**V-type proton ATPase catalytic subunit A isoform 1 (Vha68-1) in Drosophila melanogaster**

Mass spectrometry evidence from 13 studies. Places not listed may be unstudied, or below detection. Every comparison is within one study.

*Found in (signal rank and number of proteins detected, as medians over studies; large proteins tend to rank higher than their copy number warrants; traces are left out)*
  head	rank 150 of 4600 (4 studies, 130 to 180)
  midgut	rank 160 of 1400 (2 studies, 22 to 310)
  whole body	rank 630 of 4900 (2 studies, 510 to 750)
  testis	rank 960 of 5700 (1 study)
  flight muscle	rank 660 of 2200 (1 study)
  prepupa	rank 1300 of 6900 (1 study)
  larva	rank 1500 of 5100 (2 studies, 770 to 2200)

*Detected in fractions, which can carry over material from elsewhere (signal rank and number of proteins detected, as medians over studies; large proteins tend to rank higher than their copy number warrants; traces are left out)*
  brain, mitochondria	rank 38 of 2000 (1 study)

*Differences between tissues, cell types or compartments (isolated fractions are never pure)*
  Drosophila melanogaster; jump muscle vs flight muscle: 1.6× higher (n=2)